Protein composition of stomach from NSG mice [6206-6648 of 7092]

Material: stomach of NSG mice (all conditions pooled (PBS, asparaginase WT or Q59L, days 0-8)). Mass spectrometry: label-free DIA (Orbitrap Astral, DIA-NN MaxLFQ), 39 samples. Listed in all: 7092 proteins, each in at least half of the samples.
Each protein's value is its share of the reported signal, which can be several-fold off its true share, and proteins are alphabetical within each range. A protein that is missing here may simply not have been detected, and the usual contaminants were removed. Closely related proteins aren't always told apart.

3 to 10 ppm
Aatf [Q9JKX4]; Abitram [Q80ZQ9]; Abl1 [P00520]; Abraxas1 [Q8BPZ8]; Acbd4 [A2AHR2]; Accs [A2AIG8]; Acss3 [Q14DH7]; Adamtsl1 [Q8BLI0]; Adarb1 [Q91ZS8]; Adck5 [Q80V03]; Adcy9 [P51830].
Adgrg1 [Q8K209]; Ahdc1 [Q6PAL7]; Ahr [P30561]; Ahsa2 [Q8N9S3]; Akap11 [E9Q777]; Alas1 [Q8VC19]; Aldh1a3 [Q9JHW9]; Alox15 [P39654]; Ammecr1 [Q9JHT5]; Amph [Q7TQF7]; Angel2 [Q8K1C0].
Ankh [Q9JHZ2]; Ankrd35 [E9Q9D8]; Anln [Q8K298]; Ano9 [P86044]; Aox1 [O54754]; Ap3m2 [Q8R2R9]; Ap5b1 [Q3TAP4]; Apaf1 [O88879]; Apba3 [O88888]; Apbb2 [Q9DBR4]; Apobec2 [Q9WV35].
Aptx [Q7TQC5]; Arhgef9 [Q3UTH8]; Arl6 [O88848]; Arrb2 [Q91YI4]; Atg13 [Q91YI1]; Atp11a [P98197]; Atxn1l [P0C7T6]; Azi2 [Q9QYP6]; Bcar3 [Q9QZK2]; Bcl2 [P10417]; Bcl9l [Q67FY2].
Bfar [Q8R079]; Birc2 [Q62210]; Bloc1s5 [Q8R015]; Blzf1 [Q8R2X8]; Bnip2 [O54940]; Borcs7 [Q9CRC6]; Brd8 [Q8R3B7]; Btd [Q8CIF4]; Btf3l4 [Q9CQH7]; C1qtnf5 [Q8K479]; Ca12 [Q8CI85].
Ca6 [P18761]; Cacna1c [Q01815]; Cacna1s [Q02789]; Cadm4 [Q8R464]; Camkk1 [Q8VBY2]; Casc3 [Q8K3W3]; Cbll1 [Q9JIY2]; Cbs [Q91WT9]; Cbx6 [Q9DBY5]; Ccdc102a [Q3TMW1]; Ccm2 [Q8K2Y9].
Ccnk [O88874]; Cd248 [Q91V98]; Cd74 [P04441]; Cdk12 [Q14AX6]; Celsr2 [Q9R0M0]; Ces1e [Q64176]; Chd2 [E9PZM4]; Chst14 [Q80V53]; Clk3 [O35492]; Cln8 [Q9QUK3]; Cmip [Q9D486].
Cmtm4 [Q8CJ61]; Cnksr3 [Q8BMA3]; Col5a2 [Q3U962]; Colec12 [Q8K4Q8]; Cpeb2 [Q812E0]; Crabp1 [P62965]; Cracr2a [Q3UP38]; Crispld2 [Q8BZQ2]; Crybg2 [A0A2I3BQG2]; Csf1r [P09581]; Ctdspl2 [Q8BG15].
Ctnna3 [Q65CL1]; Cul7 [Q8VE73]; Cwc27 [Q3TKY6]; Cyb5d2 [Q5SSH8]; Cyfip2 [Q5SQX6]; Dact3 [Q0PHV7]; Dcaf6 [Q9DC22]; Dcun1d2 [Q8BZJ7]; Ddx20 [Q9JJY4]; Ddx31 [Q6NZQ2]; Ddx51 [Q6P9R1].
Ddx55 [Q6ZPL9]; Ddx60 [E9PZQ1]; Def6 [Q8C2K1]; Dipk2a [Q3USZ8]; Dnaaf9 [Q7TT23]; Dnase1l2 [Q9D1G0]; Dnmt3a [O88508]; Dpcd [Q8BPA8]; Dpf2 [Q61103]; Dph2 [Q9CR25]; Dpysl4 [O35098].
Dtnbp1 [Q91WZ8]; Duoxa1 [Q8VE49]; E2f4 [Q8R0K9]; Ecd [Q9CS74]; Eef1a2 [P62631]; Egflam [Q4VBE4]; Ehmt2 [Q9Z148]; Eif1ad [Q3THJ3]; Eif2ak4 [Q9QZ05]; Elf3 [Q3UPW2]; Entpd3 [Q8BFW6].
Epha4 [Q03137]; Ess2 [O70279]; Exosc1 [Q9DAA6]; Exph5 [Q0VAV2]; Extl2 [Q9ES89]; F9 [P16294]; Fam151b [D3YUE4]; Fam168a [Q8BGZ2]; Fam171a2 [A2A699]; Fam185a [Q7TPD2]; Fbxl18 [E9PYR1].
Fbxl8 [Q8CIG9]; Fbxo21 [Q8VDH1]; Fbxo42 [Q6PDJ6]; Fbxo7 [Q3U7U3]; Fbxo9 [Q8BK06]; Fbxw5 [Q9QXW2]; Fem1aa [Q9Z2G1]; Ferry3 [Q91YN0]; Fes [P16879]; Fez2 [Q6TYB5]; Fhip1a [Q505K2].
Fhip1b [Q3U2I3]; Flrt3 [Q8BGT1]; Fmc1 [Q9CR13]; Foxp1 [P58462]; Frmd4a [Q8BIE6]; Frmd6 [Q8C0V9]; Fstl1 [Q62356]; Fut4 [Q11127]; Gal3st1 [Q9JHE4]; Gap43 [P06837]; Gas2l1 [Q8JZP9].
Gbp5 [Q8CFB4]; Gemin4 [Q6P6L6]; Gfod1 [Q3UHD2]; Gfpt2 [Q9Z2Z9]; Ggt1 [Q60928]; Glce [Q9EPS3]; Gosr2 [O35166]; Gpr180 [Q8BPS4]; Gramd1b [Q80TI0]; Gse1 [Q3U3C9]; Gtf2e1 [Q9D0D5].
Gtpbp10 [Q8K013]; Gxylt1 [Q3UHH8]; H1f10 [A0A991ENW0]; H2-Ab1 [P01921]; Hat1 [Q8BY71]; Hira [Q61666]; Hmbox1 [Q8BJA3]; Hps6 [Q8BLY7]; Hrc [G5E8J6]; Hs6st1 [Q9QYK5]; Ibtk [Q6ZPR6].
Ifi205a [Q8CGE8]; Ift122 [Q6NWV3]; Ift74 [Q8BKE9]; Ikbip [Q9DBZ1]; Il16 [O54824]; Inava [Q7TN12]; Ino80 [Q6ZPV2]; Ints2 [Q80UK8]; Ints5 [Q8CHT3]; Ipo13 [Q8K0C1]; Irgm2 [A0A140LIF8].
Itpka [Q8R071]; Jak2 [Q62120]; Josd2 [Q9CR30]; Katna1 [Q9WV86]; Kbtbd2 [G3X9X1]; Kbtbd4 [Q8R179]; Kcnab2 [P62482]; Kdelr3 [Q8R1L4]; Kin [Q8K339]; Klk14 [Q8CGR5]; Kri1 [Q8VDQ9].
Ldb1 [P70662]; Leng9 [Q8BTN6]; Lysmd1 [Q9D0E3]; Maged1 [Q9QYH6]; Maged2 [Q9ER67]; Mak16 [Q8BGS0]; Man2a2 [Q8BRK9]; Marchf6 [Q6ZQ89]; Mark1 [Q8VHJ5]; Masp2 [Q91WP0]; Mbl2 [P41317].
Mcf2l [Q64096]; Mcrs1 [Q99L90]; Mdc1 [Q5PSV9]; Med14 [A2ABV5]; Mib2 [Q8R516]; Mid2 [Q9QUS6]; Mideas [E9Q2I4]; Mlh1 [Q9JK91]; Morc3 [F7BJB9]; Mphosph6 [Q9D1Q1]; Mrm3 [Q5ND52].
Mrpl54 [Q9CPW3]; Mtcl1 [Q3UHU5]; Mtg1 [Q8R2R6]; Mto1 [Q923Z3]; Mtrf1 [Q8K126]; Mtss2 [Q6P9S0]; Mvb12a [Q78HU3]; Nacad [Q5SWP3]; Nat9 [Q3UG98]; Ncapd3 [Q6ZQK0]; Ncaph [Q8C156].
Ncf2 [O70145]; Necab1 [Q8BG18]; Nfkbib [Q60778]; Nhsl2 [B1AXH1]; Nipal4 [Q8BZF2]; Nkap [Q9D0F4]; Nol10 [Q5RJG1]; Nol9 [Q3TZX8]; Npr2 [Q6VVW5]; Nr2c2 [P49117]; Nsd3 [Q6P2L6].
Obsl1 [D3YYU8]; Osbpl5 [Q9ER64]; Osbpl7 [A2A716]; Oscp1 [Q8BHW2]; Otub2 [Q9CQX0]; Pacsin1 [Q61644]; Pan3 [Q640Q5]; Parp10 [Q8CIE4]; Parvb [Q9ES46]; Pcbp3 [P57722]; Pcnx3 [Q8VI59].
Pcsk1 [P63239]; Pde3a [Q9Z0X4]; Pdxp [P60487]; Pdzrn3 [Q69ZS0]; Pex16 [Q91XC9]; Pex26 [Q8BGI5]; Phka2 [Q8BWJ3]; Phkg2 [Q9DB30]; Phlda3 [Q9WV95]; Phospho2 [Q9D9M5]; Pik3cg [Q9JHG7].
Plcd3 [Q8K2J0]; Plekhg5 [Q66T02]; Plekhh3 [Q8VCE9]; Plekhn1 [Q8C886]; Plekho1 [Q9JIY0]; Plrg1 [Q922V4]; Plxna2 [P70207]; Pnlip [Q6P8U6]; Pnpla2 [Q8BJ56]; Pole [Q9WVF7]; Polr1f [Q78WZ7].
Polr3b [P59470]; Pomgnt1 [Q91X88]; Ppan [Q91YU8]; Ppcdc [Q8BZB2]; Ppp4r3b [Q922R5]; Prelid3b [Q9CYY7]; Prmt9 [Q3U3W5]; Prom1 [O54990]; Prorp [Q8JZY4]; Ptcd1 [Q8C2E4]; Ptprj [Q64455].
Q80X32 (UPF0461 protein C5orf24 homolog); Q8K039 (Uncharacterized protein KIAA1143 homolog); Q91WD4 (UPF0415 protein C7orf25 homolog); Q9CYS6 (Uncharacterized protein C2orf72 homolog); Q9D9H8 (Mitochondrial protein C2orf69 homolog); Rab3b [Q9CZT8]; Ralgps2 [Q9ERD6]; Rasgrf2 [P70392]; Rb1cc1 [Q9ESK9]; Rbm15b [Q6PHZ5]; Rbm19 [Q8R3C6].
Reep5 [Q60870]; Rictor [Q6QI06]; Rin1 [Q921Q7]; Ring1 [O35730]; Riok1 [Q922Q2]; Riok2 [Q9CQS5]; Riox1 [Q9JJF3]; Rnaseh2c [Q9CQ18]; Rps6ka2 [Q9WUT3]; Rpusd2 [Q149F1]; Rrp1b [Q91YK2].
Rrp7a [Q9D1C9]; Rsf1 [E9PWW9]; S100a13 [P97352]; Sap18 [O55128]; Scamp2 [Q9ERN0]; Scg3 [P47867]; Scyl3 [Q9DBQ7]; Sdk1 [Q3UH53]; Sdk2 [Q6V4S5]; Sdr16c5 [Q7TQA3]; Sec22a [Q8BH47].
Secisbp2l [Q6A098]; Serac1 [Q3U213]; Sergef [Q80YD6]; Serinc1 [Q9QZI8]; Serpina10 [Q8R121]; Serpinb8 [O08800]; Setdb1 [O88974]; Sfswap [Q3USH5]; Sgip1 [Q8VD37]; Sgms1 [Q8VCQ6]; Sh3pxd2a [O89032].
Sh3yl1 [O08641]; Shb [Q6PD21]; Shh [Q62226]; Shroom1 [Q5SX79]; Sidt2 [Q8CIF6]; Sik2 [Q8CFH6]; Sirt1 [Q923E4]; Sirt4 [Q8R216]; Slc12a6 [Q924N4]; Slc25a32 [Q8BMG8]; Slc26a6 [Q8CIW6].
Slc35d1 [A2AKQ0]; Slc35e1 [Q8CD26]; Slc41a3 [Q921R8]; Slc9a3 [G3X939]; Slc9a4 [Q8BUE1]; Smad5 [P97454]; Smg7 [Q5RJH6]; Smg8 [Q8VE18]; Snap91 [Q61548]; Snrnp27 [Q8K194]; Snx14 [Q8BHY8].
Snx16 [Q8C080]; Snx29 [Q9D3S3]; Snx33 [Q4VAA7]; Spata13 [Q5DU57]; Spg11 [Q3UHA3]; Srr [Q9QZX7]; Ssna1 [Q9JJ94]; St6galnac2 [P70277]; Stambpl1 [Q76N33]; Steep1 [Q8VDP2]; Stk16 [O88697].
Ston2 [Q8BZ60]; Stx2 [Q00262]; Suds3 [Q8BR65]; Sult1a1 [P52840]; Svep1 [A2AVA0]; Sybu [Q8BHS8]; Syf2 [Q9D198]; Syn3 [Q8JZP2]; Sytl5 [Q80T23]; Syvn1 [Q9DBY1]; Tada3 [Q8R0L9].
Taf2 [Q8C176]; Taf5 [Q8C092]; Taok2 [Q6ZQ29]; Tapbpl [Q8VD31]; Tasor [Q69ZR9]; Tbc1d20 [Q9D9I4]; Tbc1d8 [Q9Z1A9]; Tbck [Q8BM85]; Tceal5 [Q8CCT4]; Tcp11l1 [Q8BTG3]; Tead3 [P70210].
Tenm4 [Q3UHK6]; Terf2ip [Q91VL8]; Tiam1 [Q60610]; Tjap1 [Q9DCD5]; Tk2 [Q9R088]; Tlr3 [Q99MB1]; Tmco3 [Q8BH01]; Tmem119 [Q8R138]; Tmem181a [A0A338P7C9]; Tmem209 [Q8BRG8]; Tmem245 [B1AZA5].
Tmem35a [Q9D328]; Tmem94 [Q7TSH8]; Tmt1b [Q9DD20]; Tnik [P83510]; Tp53bp2 [Q8CG79]; Tprn [A2AI08]; Trex1 [Q91XB0]; Trim24 [Q64127]; Trim38 [Q5SZ99]; Trmt11 [Q9CWH5]; Tshz1 [Q5DTH5].
Tspan2 [Q922J6]; Ttc33 [Q9D6K7]; Tut1 [Q8R3F9]; Txlng [Q8BHN1]; Txndc11 [Q8K2W3]; Ube2f [Q9CY34]; Uhrf2 [Q7TMI3]; Unk [Q8BL48]; Usp3 [Q91W36]; Usp34 [Q6ZQ93]; Utp25 [Q8BTT6].
Uxt [Q9WTZ0]; Vps54 [Q5SPW0]; Vrk3 [Q8K3G5]; Vsig10l [D3YZF7]; Washc3 [Q9CR27]; Wdfy4 [E9Q2M9]; Wdr24 [Q8CFJ9]; Wdr54 [Q9R0D8]; Wdr59 [Q8C0M0]; Wwox [Q91WL8]; Xaf1 [Q5NBU8].
Xiap [Q60989]; Xpc [P51612]; Xrcc4 [Q924T3]; Xxylt1 [Q3U4G3]; Yes1 [Q04736]; Yju2 [Q9D6J3]; Yod1 [Q8CB27]; Zdhhc17 [Q80TN5]; Zfand2b [Q91X58]; Zfp36l1 [P23950]; Zhx3 [Q8C0Q2].
Znf106 [O88466]; Znf592 [Q8BHZ4]; Znf830 [Q8R1N0].